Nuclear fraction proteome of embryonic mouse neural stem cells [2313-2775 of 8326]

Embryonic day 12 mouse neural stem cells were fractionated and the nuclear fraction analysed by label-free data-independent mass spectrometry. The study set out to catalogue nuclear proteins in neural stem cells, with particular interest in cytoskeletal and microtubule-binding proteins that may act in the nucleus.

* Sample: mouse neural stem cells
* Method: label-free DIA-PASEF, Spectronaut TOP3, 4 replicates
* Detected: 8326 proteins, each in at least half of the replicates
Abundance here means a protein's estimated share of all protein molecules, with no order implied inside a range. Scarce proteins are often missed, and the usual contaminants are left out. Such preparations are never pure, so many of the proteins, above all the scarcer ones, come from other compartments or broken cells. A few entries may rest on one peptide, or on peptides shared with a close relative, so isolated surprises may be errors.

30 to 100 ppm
* Abhd12 Lysophosphatidylserine lipase ABHD12
* Abi2 Abl interactor 2
* Acad8 Isobutyryl-CoA dehydrogenase, mitochondrial
* Acly ATP-citrate synthase
* Actr10 Actin-related protein 10
* Adpgk ADP-dependent glucokinase
* Aff4 AF4/FMR2 family member 4
* Afg3l2 Mitochondrial inner membrane m-AAA protease component AFG3L2
* Agfg1 Arf-GAP domain and FG repeat-containing protein 1
* Ago1 Protein argonaute-1
* Akap12 A-kinase anchor protein 12
* Aldh1b1 Aldehyde dehydrogenase X, mitochondrial
* Amfr E3 ubiquitin-protein ligase AMFR
* Ankrd11 Ankyrin repeat domain-containing protein 11
* Ankrd17 Ankyrin repeat domain-containing protein 17
* Anxa2 Annexin A2
* Anxa5 Annexin A5
* Ap1g1 AP-1 complex subunit gamma-1
* Apoo MICOS complex subunit Mic26
* Aptx Aprataxin
* Arb2a Cotranscriptional regulator ARB2A
* Arf2 ADP-ribosylation factor 2
* Arhgef1 Rho guanine nucleotide exchange factor 1
* Arhgef40 Rho guanine nucleotide exchange factor 40
* Arl2 ADP-ribosylation factor-like protein 2
* Arnt2 Aryl hydrocarbon receptor nuclear translocator 2
* Arpc3 Actin-related protein 2/3 complex subunit 3
* Arpp19 cAMP-regulated phosphoprotein 19
* Asah1 Acid ceramidase
* Atf2 Cyclic AMP-dependent transcription factor ATF-2
* Atp1b1 Sodium/potassium-transporting ATPase subunit beta-1
* Atp6v0a1 V-type proton ATPase 116 kDa subunit a 1
* Atp6v0d1 V-type proton ATPase subunit d 1
* Atp6v1b2 V-type proton ATPase subunit B, brain isoform
* Babam1 BRISC and BRCA1-A complex member 1
* Bag3 BAG family molecular chaperone regulator 3
* Bard1 BRCA1-associated RING domain protein 1
* Bicd2 Protein bicaudal D homolog 2
* Bpnt2 Golgi-resident adenosine 3',5'-bisphosphate 3'-phosphatase
* Brix1 Ribosome biogenesis protein BRX1 homolog
* Btf3 Transcription factor BTF3
* Cab39 Calcium-binding protein 39
* Cacna1s Voltage-dependent L-type calcium channel subunit alpha-1S
* Cactin Splicing factor Cactin
* Cadm4 Cell adhesion molecule 4
* Cars1 Cysteine--tRNA ligase, cytoplasmic
* Ccdc134 Coiled-coil domain-containing protein 134
* Ccdc174 Coiled-coil domain-containing protein 174
* Ccdc88c Protein Daple
* Ccdc9 Coiled-coil domain-containing protein 9
* Ccnb1 G2/mitotic-specific cyclin-B1
* Ccnd3 G1/S-specific cyclin-D3
* Cdc42se2 CDC42 small effector protein 2
* Cdca2 Cell division cycle-associated protein 2
* Cdca7l Cell division cycle-associated 7-like protein
* Cdh4 Cadherin-4
* Cdk13 Cyclin-dependent kinase 13
* Cdk7 Cyclin-dependent kinase 7
* Cdkn2aipnl CDKN2AIP N-terminal-like protein
* Cdyl Chromodomain Y-like protein
* Cenph Centromere protein H
* Cers1 Ceramide synthase 1
* Cfap43 Cilia- and flagella-associated protein 43
* Chchd1 Small ribosomal subunit protein mS37
* Chchd3 MICOS complex subunit Mic19
* Chek1 Serine/threonine-protein kinase Chk1
* Chmp1b1 Charged multivesicular body protein 1B1
* Chrac1 Chromatin accessibility complex protein 1
* Chtf18 Chromosome transmission fidelity protein 18 homolog
* Clpb Mitochondrial disaggregase
* Cnep1r1 Nuclear envelope phosphatase-regulatory subunit 1
* Cnot10 CCR4-NOT transcription complex subunit 10
* Cnot2 CCR4-NOT transcription complex subunit 2
* Cnpy2 Protein canopy homolog 2
* Cnrip1 CB1 cannabinoid receptor-interacting protein 1
* Cops6 COP9 signalosome complex subunit 6
* Cops7b COP9 signalosome complex subunit 7b
* Cops8 COP9 signalosome complex subunit 8
* Cotl1 Coactosin-like protein
* Cox5b Cytochrome c oxidase subunit 5B, mitochondrial
* Crb2 Protein crumbs homolog 2
* Crip2 Cysteine-rich protein 2
* Ctdnep1 CTD nuclear envelope phosphatase 1
* Ctnnd2 Catenin delta-2
* Cul7 Cullin-7
* Cwf19l1 CWF19-like protein 1
* Cybc1 Cytochrome b-245 chaperone 1
* Cyfip2 Cytoplasmic FMR1-interacting protein 2
* Cyrib CYFIP-related Rac1 interactor B
* Dag1 Dystroglycan 1
* Dap3 Small ribosomal subunit protein mS29
* Dapk1 Death-associated protein kinase 1
* Ddx31 ATP-dependent DNA helicase DDX31
* Derl1 Derlin-1
* Dgcr8 Microprocessor complex subunit DGCR8
* Dhcr24 Delta(24)-sterol reductase
* Dhcr7 7-dehydrocholesterol reductase
* Dhrs13 Dehydrogenase/reductase SDR family member 13
* Dld Dihydrolipoyl dehydrogenase, mitochondrial
* Dlg3 Disks large homolog 3
* Dnaja3 DnaJ homolog subfamily A member 3, mitochondrial
* Dnajb1 DnaJ homolog subfamily B member 1
* Dnajc1 DnaJ homolog subfamily C member 1
* Dnajc11 DnaJ homolog subfamily C member 11
* Dnajc17 DnaJ homolog subfamily C member 17
* Dnm2 Dynamin-2
* Dnm3 Dynamin-3
* Dnttip1 Deoxynucleotidyltransferase terminal-interacting protein 1
* Dpm3 Dolichol-phosphate mannosyltransferase subunit 3
* Dpy19l1 Protein C-mannosyl-transferase DPY19L1
* Dst Dystonin
* E2f4 Transcription factor E2F4
* Eci1 Enoyl-CoA delta isomerase 1, mitochondrial
* Eci2 Enoyl-CoA delta isomerase 2
* Efhd2 EF-hand domain-containing protein D2
* Efnb2 Ephrin-B2
* Elmo2 Engulfment and cell motility protein 2
* Elob Elongin-B
* Elp4 Elongator complex protein 4
* Emc7 Endoplasmic reticulum membrane protein complex subunit 7
* Emsy BRCA2-interacting transcriptional repressor EMSY
* Emx1 Homeobox protein EMX1
* Epn1 Epsin-1
* Ercc3 General transcription and DNA repair factor IIH helicase/translocase subunit XPB
* Ermp1 Endoplasmic reticulum metallopeptidase 1
* Exog Nuclease EXOG, mitochondrial
* Exosc1 Exosome complex component CSL4
* Faf2 FAS-associated factor 2
* Fam50a Protein FAM50A
* Fam76b Protein FAM76B
* Fanci Fanconi anemia group I protein homolog
* Fbxo11 F-box only protein 11
* Fbxo45 F-box/SPRY domain-containing protein 1
* Fcf1 rRNA-processing protein FCF1 homolog
* Fkbp10 Peptidyl-prolyl cis-trans isomerase FKBP10
* Fkbp5 Peptidyl-prolyl cis-trans isomerase FKBP5
* Flii Protein flightless-1 homolog
* Flot2 Flotillin-2
* Fmnl2 Formin-like protein 2
* Foxj3 Forkhead box protein J3
* Fsd1l FSD1-like protein
* Ftsj3 pre-rRNA 2'-O-ribose RNA methyltransferase FTSJ3
* Gapvd1 GTPase-activating protein and VPS9 domain-containing protein 1
* Gfm1 Elongation factor G, mitochondrial
* Ghitm Growth hormone-inducible transmembrane protein
* Gkap1 G kinase-anchoring protein 1
* Gle1 mRNA export factor GLE1
* Glipr2 Golgi-associated plant pathogenesis-related protein 1
* Glrx3 Glutaredoxin-3
* Gls Glutaminase kidney isoform, mitochondrial
* Golt1b Vesicle transport protein GOT1B
* Gorasp1 Golgi reassembly-stacking protein 1
* Gpatch11 G patch domain-containing protein 11
* Gpi Glucose-6-phosphate isomerase
* Gpx4 Phospholipid hydroperoxide glutathione peroxidase GPX4
* Gpx7 Glutathione peroxidase 7
* Gpx8 Probable glutathione peroxidase 8
* Grk6 G protein-coupled receptor kinase 6
* Gtf2e2 General transcription factor IIE subunit 2
* Gtf2h4 General transcription factor IIH subunit 4
* Gtpbp1 GTP-binding protein 1
* H1-6 Histone H1t
* Hars1 Histidine--tRNA ligase, cytoplasmic
* Hars2 Histidine--tRNA ligase, mitochondrial
* Haus3 HAUS augmin-like complex subunit 3
* Hdac3 Histone deacetylase 3
* Helb DNA helicase B
* Hic2 Hypermethylated in cancer 2 protein
* Homer3 Homer protein homolog 3
* Hsdl1 Inactive hydroxysteroid dehydrogenase-like protein 1
* Htatsf1 17S U2 SnRNP complex component HTATSF1
* Htra2 Serine protease HTRA2, mitochondrial
* Idh1 Isocitrate dehydrogenase [NADP] cytoplasmic
* Impdh2 Inosine-5'-monophosphate dehydrogenase 2
* Ing1 Inhibitor of growth protein 1
* Ints15 Integrator complex subunit 15
* Ipo9 Importin-9
* Islr2 Immunoglobulin superfamily containing leucine-rich repeat protein 2
* Itpr1 Inositol 1,4,5-trisphosphate-gated calcium channel ITPR1
* Ivns1abp Influenza virus NS1A-binding protein homolog
* Jup Junction plakoglobin
* Kansl2 KAT8 regulatory NSL complex subunit 2
* Kat2a Histone acetyltransferase KAT2A
* Kct2 Keratinocyte-associated transmembrane protein 2
* Kctd15 BTB/POZ domain-containing protein KCTD15
* Kdm3a Lysine-specific demethylase 3A
* Kdm4a Lysine-specific demethylase 4A
* Kif15 Kinesin-like protein KIF15
* Kif27 Kinesin-like protein KIF27
* Kmt2a Histone-lysine N-methyltransferase 2A
* Lactb Serine beta-lactamase-like protein LACTB, mitochondrial
* Lamp2 Lysosome-associated membrane glycoprotein 2
* Lamtor2 Ragulator complex protein LAMTOR2
* Lap3 Cytosol aminopeptidase
* Larp1 La-related protein 1
* Larp4 La-related protein 4
* Ldlr Low-density lipoprotein receptor
* Leng8 Leukocyte receptor cluster member 8 homolog
* Lman1 Protein ERGIC-53
* Lpcat1 Lysophosphatidylcholine acyltransferase 1
* Lrpap1 Alpha-2-macroglobulin receptor-associated protein
* Lrrc57 Leucine-rich repeat-containing protein 57
* Lrrc8a Volume-regulated anion channel subunit LRRC8A
* Lrrfip2 Leucine-rich repeat flightless-interacting protein 2
* Lsamp Limbic system-associated membrane protein
* Lsm14a Protein LSM14 homolog A
* Lsm14b Protein LSM14 homolog B
* Lss Lanosterol synthase
* Luzp1 Leucine zipper protein 1
* Mad2l1bp MAD2L1-binding protein
* Mapk3 Mitogen-activated protein kinase 3
* Mark3 MAP/microtubule affinity-regulating kinase 3
* Max Protein max
* Mbd4 Methyl-CpG-binding domain protein 4
* Mbip MAP3K12-binding inhibitory protein 1
* Mccc1 Methylcrotonoyl-CoA carboxylase subunit alpha, mitochondrial
* Mcrs1 Microspherule protein 1
* Me2 NAD-dependent malic enzyme, mitochondrial
* Med15 Mediator of RNA polymerase II transcription subunit 15
* Med7 Mediator of RNA polymerase II transcription subunit 7
* Mettl14 N(6)-adenosine-methyltransferase non-catalytic subunit METTL14
* Mettl16 RNA N(6)-adenosine-methyltransferase METTL16
* Mff Mitochondrial fission factor
* Mfsd2a Sodium-dependent lysophosphatidylcholine symporter 1
* Mga MAX gene-associated protein
* Mnt Max-binding protein MNT
* Mpc2 Mitochondrial pyruvate carrier 2
* Mpdz Multiple PDZ domain protein
* Mpg DNA-3-methyladenine glycosylase
* Mpnd MPN domain-containing protein
* Mpp2 MAGUK p55 subfamily member 2
* Mrc2 C-type mannose receptor 2
* Mrpl24 Large ribosomal subunit protein uL24m
* Mrpl41 Large ribosomal subunit protein mL41
* Mrpl44 Large ribosomal subunit protein mL44
* Mrpl47 Large ribosomal subunit protein uL29m
* Mrps10 Small ribosomal subunit protein uS10m
* Mrps18b Small ribosomal subunit protein mS40
* Mrps2 Small ribosomal subunit protein uS2m
* Mrps22 Small ribosomal subunit protein mS22
* Mrps26 Small ribosomal subunit protein mS26
* Mrps7 Small ribosomal subunit protein uS7m
* Mrps9 Small ribosomal subunit protein uS9m
* Msl3 MSL complex subunit 3
* mt-Nd3 NADH-ubiquinone oxidoreductase chain 3
* Mtarc2 Mitochondrial amidoxime reducing component 2
* Mtcl3 Microtubule cross-linking factor 3
* Mtnd1 NADH-ubiquinone oxidoreductase chain 1
* Mycbp2 E3 ubiquitin-protein ligase MYCBP2
* Myh14 Myosin-14
* Myo18a Unconventional myosin-XVIIIa
* Myo5a Unconventional myosin-Va
* Nabp2 SOSS complex subunit B1
* Nck2 Cytoplasmic protein NCK2
* Ndufa7 NADH dehydrogenase [ubiquinone] 1 alpha subcomplex subunit 7
* Ndufb2 NADH dehydrogenase [ubiquinone] 1 beta subcomplex subunit 2, mitochondrial
* Ndufb9 NADH dehydrogenase [ubiquinone] 1 beta subcomplex subunit 9
* Ndufs8 NADH dehydrogenase [ubiquinone] iron-sulfur protein 8, mitochondrial
* Nedd1 Protein NEDD1
* Nek6 Serine/threonine-protein kinase Nek6
* Nelfe Negative elongation factor E
* Nfya Nuclear transcription factor Y subunit alpha
* Nipsnap3b Protein NipSnap homolog 3B
* Nme2 Nucleoside diphosphate kinase B
* Nob1 RNA-binding protein NOB1
* Nos1ap Carboxyl-terminal PDZ ligand of neuronal nitric oxide synthase protein
* Nr2f6 Nuclear receptor subfamily 2 group F member 6
* Nras GTPase NRas
* Nsa2 Ribosome biogenesis protein NSA2 homolog
* Nsmce2 E3 SUMO-protein ligase NSE2
* Ntrk3 NT-3 growth factor receptor
* Numbl Numb-like protein
* Nutf2 Nuclear transport factor 2
* Ogfod3 2-oxoglutarate and iron-dependent oxygenase domain-containing protein 3
* Olfm1 Noelin
* Opa1 Dynamin-like GTPase OPA1, mitochondrial
* Orc1 Origin recognition complex subunit 1
* Otx1 Homeobox protein OTX1
* Oxsr1 Serine/threonine-protein kinase OSR1
* P4ha1 Prolyl 4-hydroxylase subunit alpha-1
* Pacs1 Phosphofurin acidic cluster sorting protein 1
* Pafah1b3 Platelet-activating factor acetylhydrolase IB subunit alpha1
* Pagr1a PAXIP1-associated glutamate-rich protein 1A
* Pak2 Serine/threonine-protein kinase PAK 2
* Parva Alpha-parvin
* Paxip1 PAX-interacting protein 1
* Pc Pyruvate carboxylase, mitochondrial
* Pcca Propionyl-CoA carboxylase alpha chain, mitochondrial
* Pdcd4 Programmed cell death protein 4
* Pdia5 Protein disulfide-isomerase A5
* Pdk1 [Pyruvate dehydrogenase (acetyl-transferring)] kinase isozyme 1, mitochondrial
* Pdxdc1 Pyridoxal-dependent decarboxylase domain-containing protein 1
* Pdzd11 PDZ domain-containing protein 11
* Pecr Peroxisomal trans-2-enoyl-CoA reductase
* Pelo Protein pelota homolog
* Pgls 6-phosphogluconolactonase
* Phactr4 Phosphatase and actin regulator 4
* Phf20l1 PHD finger protein 20-like protein 1
* Phf8 Histone lysine demethylase PHF8
* Pigs GPI-anchor transamidase component PIGS
* Pigx GPI alpha-1,4-mannosyltransferase I, stabilizing subunit
* Pinx1 PIN2/TERF1-interacting telomerase inhibitor 1
* Pisd Phosphatidylserine decarboxylase proenzyme, mitochondrial
* Plcb1 1-phosphatidylinositol 4,5-bisphosphate phosphodiesterase beta-1
* Plcb3 1-phosphatidylinositol 4,5-bisphosphate phosphodiesterase beta-3
* Plod1 Procollagen-lysine,2-oxoglutarate 5-dioxygenase 1
* Plod3 Multifunctional procollagen lysine hydroxylase and glycosyltransferase LH3
* Pnisr Arginine/serine-rich protein PNISR
* Podxl Podocalyxin
* Polr3c DNA-directed RNA polymerase III subunit RPC3
* Pphln1 Periphilin-1
* Ppp2r2a Serine/threonine-protein phosphatase 2A 55 kDa regulatory subunit B alpha isoform
* Ppp2r5e Serine/threonine-protein phosphatase 2A 56 kDa regulatory subunit epsilon isoform
* Ppp6r3 Serine/threonine-protein phosphatase 6 regulatory subunit 3
* Prdx5 Peroxiredoxin-5, mitochondrial
* Prim1 DNA primase small subunit
* Prkar2a cAMP-dependent protein kinase type II-alpha regulatory subunit
* Prkra Interferon-inducible double-stranded RNA-dependent protein kinase activator A
* Prkrip1 PRKR-interacting protein 1
* Prrc2a Protein PRRC2A
* Psmb4 Proteasome subunit beta type-4
* Psmb6 Proteasome subunit beta type-6
* Psmd12 26S proteasome non-ATPase regulatory subunit 12
* Psmd6 26S proteasome non-ATPase regulatory subunit 6
* Psme1 Proteasome activator complex subunit 1
* Ptma Prothymosin alpha
* Ptms Parathymosin
* Ptpn2 Tyrosine-protein phosphatase non-receptor type 2
* Ptprg Receptor-type tyrosine-protein phosphatase gamma
* Q6PIU9 Uncharacterized protein FLJ45252 homolog
* Q8R3Y5 Uncharacterized protein C19orf47 homolog
* Rab8a Ras-related protein Rab-8A
* Rars2 Probable arginine--tRNA ligase, mitochondrial
* Rbm12 RNA-binding protein 12
* Rbm33 RNA-binding protein 33
* Rbm34 RNA-binding protein 34
* Rbm7 RNA-binding protein 7
* Rcbtb1 RCC1 and BTB domain-containing protein 1
* Rdh11 Retinol dehydrogenase 11
* Reep1 Receptor expression-enhancing protein 1
* Retreg3 Reticulophagy regulator 3
* Rexo4 RNA exonuclease 4
* Rfx1 MHC class II regulatory factor RFX1
* Rgma Repulsive guidance molecule A
* Rgs12 Regulator of G-protein signaling 12
* Rhob Rho-related GTP-binding protein RhoB
* Riox2 Ribosomal oxygenase 2
* Rnaseh2a Ribonuclease H2 subunit A
* Rnaseh2b Ribonuclease H2 subunit B
* Rnf168 E3 ubiquitin-protein ligase RNF168
* Rpap3 RNA polymerase II-associated protein 3
* Rpp38 Ribonuclease P protein subunit p38
* Rrm1 Ribonucleoside-diphosphate reductase large subunit
* Rrm2 Ribonucleoside-diphosphate reductase subunit M2
* Rsrc2 Arginine/serine-rich coiled-coil protein 2
* Sacm1l Phosphatidylinositol-3-phosphatase SAC1
* Samd1 Sterile alpha motif domain-containing protein 1
* Sap30 Histone deacetylase complex subunit SAP30
* Sap30l Histone deacetylase complex subunit SAP30L
* Sar1b Small COPII coat GTPase SAR1B
* Scd4 Stearoyl-CoA desaturase 4
* Scnm1 Sodium channel modifier 1
* Sdhc Succinate dehydrogenase cytochrome b560 subunit, mitochondrial
* Sec23a Protein transport protein Sec23A
* Sec23b Protein transport protein Sec23B
* Sec61a2 Protein transport protein Sec61 subunit alpha isoform 2
* Senp7 Sentrin-specific protease 7
* Sike1 Suppressor of IKBKE 1
* Sin3b Paired amphipathic helix protein Sin3b
* Slc12a2 Solute carrier family 12 member 2
* Slc25a11 Mitochondrial 2-oxoglutarate/malate carrier protein
* Slc27a1 Long-chain fatty acid transport protein 1
* Slc39a6 Zinc transporter ZIP6
* Smad3 Mothers against decapentaplegic homolog 3
* Smco4 Single-pass membrane and coiled-coil domain-containing protein 4
* Snx6 Sorting nexin-6
* Sp2 Transcription factor Sp2
* Specc1 Cytospin-B
* Srfbp1 Serum response factor-binding protein 1
* Strn Striatin
* Stub1 E3 ubiquitin-protein ligase CHIP
* Stx7 Syntaxin-7
* Stxbp2 Syntaxin-binding protein 2
* Syf2 Pre-mRNA-splicing factor SYF2
* Taf3 Transcription initiation factor TFIID subunit 3
* Taf5l TAF5-like RNA polymerase II p300/CBP-associated factor-associated factor 65 kDa subunit 5L
* Taf8 Transcription initiation factor TFIID subunit 8
* Taldo1 Transaldolase
* Talpid3 Protein TALPID3
* Tamm41 Phosphatidate cytidylyltransferase, mitochondrial
* Tango2 Transport and Golgi organization 2 homolog
* Taok1 Serine/threonine-protein kinase TAO1
* Tapt1 Transmembrane anterior posterior transformation protein 1
* Tbc1d2b TBC1 domain family member 2B
* Tbl1xr1 F-box-like/WD repeat-containing protein TBL1XR1
* Tdrd3 Tudor domain-containing protein 3
* Tenm4 Teneurin-4
* Tfdp1 Transcription factor Dp-1
* Thoc7 THO complex subunit 7 homolog
* Timm17b Mitochondrial import inner membrane translocase subunit Tim17-B
* Timm8b Mitochondrial import inner membrane translocase subunit Tim8 B
* Tinf2 TERF1-interacting nuclear factor 2
* Tlk2 Serine/threonine-protein kinase tousled-like 2
* Tln1 Talin-1
* Tma16 Translation machinery-associated protein 16
* Tmbim6 Bax inhibitor 1
* Tmem11 Transmembrane protein 11, mitochondrial
* Tmem126a Transmembrane protein 126A
* Tmem132a Transmembrane protein 132A
* Tmem138 Transmembrane protein 138
* Tmem165 Putative divalent cation/proton antiporter TMEM165
* Tomm7 Mitochondrial import receptor subunit TOM7 homolog
* Tpd52l2 Tumor protein D54
* Trappc3 Trafficking protein particle complex subunit 3
* Tspan6 Tetraspanin-6
* Ttn Titin
* Tuba4a Tubulin alpha-4A chain
* Tubal3 Tubulin alpha chain-like 3
* Txn Thioredoxin
* Txndc12 Thioredoxin domain-containing protein 12
* Txndc9 Thioredoxin domain-containing protein 9
* Txnrd1 Thioredoxin reductase 1, cytoplasmic
* U2af1l4 Splicing factor U2AF 26 kDa subunit
* Ube2k Ubiquitin-conjugating enzyme E2 K
* Ube2s Ubiquitin-conjugating enzyme E2 S
* Ubr1 E3 ubiquitin-protein ligase UBR1
* Uchl1 Ubiquitin carboxyl-terminal hydrolase isozyme L1
* Ufsp2 Ufm1-specific protease 2
* Uqcr11 Cytochrome b-c1 complex subunit 10
* Urb1 Nucleolar pre-ribosomal-associated protein 1
* Usf1 Upstream stimulatory factor 1
* Usp42 Ubiquitin carboxyl-terminal hydrolase 42
* Usp9x Ubiquitin carboxyl-terminal hydrolase 9X
* Vma22 Vacuolar ATPase assembly protein VMA22
* Vps72 Vacuolar protein sorting-associated protein 72 homolog
* Vti1b Vesicle transport through interaction with t-SNAREs homolog 1B
* Wars1 Tryptophan--tRNA ligase, cytoplasmic
* Wdr12 Ribosome biogenesis protein WDR12
* Wdr77 Methylosome protein WDR77
* Xirp2 Xin actin-binding repeat-containing protein 2
* Xpc DNA repair protein complementing XP-C cells homolog
* Xpo4 Exportin-4
* Xpo5 Exportin-5
* Xpot Exportin-T
* Xrcc6 X-ray repair cross-complementing protein 6
* Yipf5 Protein YIPF5
* Ykt6 Synaptobrevin homolog YKT6
* Yme1l1 ATP-dependent zinc metalloprotease YME1L1
* Ythdf3 YTH domain-containing family protein 3
* Zbed6 Zinc finger BED domain-containing protein 6
* Zbtb14 Zinc finger and BTB domain-containing protein 14
* Zbtb33 Transcriptional regulator Kaiso
* Zkscan1 Zinc finger protein with KRAB and SCAN domains 1
* Znf131 Zinc finger protein 131
* Znf143 Zinc finger protein 143
* Znf146 Zinc finger protein OZF
* Znf281 Zinc finger protein 281
* Znf318 Zinc finger protein 318
* Znf428 Zinc finger protein 428
* Znf608 Zinc finger protein 608
* Znf618 Zinc finger protein 618
* Znf740 Zinc finger protein 740
* Znf768 Zinc finger protein 768